Immunity protein YqcF (yqcF), Bacillus subtilis

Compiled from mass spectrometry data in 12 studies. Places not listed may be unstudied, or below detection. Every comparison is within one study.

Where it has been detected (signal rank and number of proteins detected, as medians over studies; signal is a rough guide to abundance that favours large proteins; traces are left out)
- pellicle biofilm; #630 of 2500 (1 study)
- spores and germinating cells; #650 of 1500 (1 study)
- cultured cells; #710 of 1600 (8 studies, middle half 510 to 930)
- spores; #1200 of 1800 (1 study)

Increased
- Bacillus subtilis PY79 cells with stop codons in rsbRA and rsbS and deletion of other stressosome components; 3% ethanol (60 min) vs untreated, in rsbRA/rsbS stop-codon strain: 1.7x (n=3)
- pellicle biofilm of Bacillus subtilis NCIB 3610; 20 h vs 8 h of biofilm growth: 1.7x (n=3)
- pellicle biofilm of Bacillus subtilis NCIB 3610; 32 h vs 8 h of biofilm growth: 1.8x (n=3)

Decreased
- crude membrane fraction of Bacillus subtilis 168 carrying pRAG3::isaA grown in LB medium; subtilin-induced IsaA production (2 h) vs non-induced: quantified only in non-induced (n=3)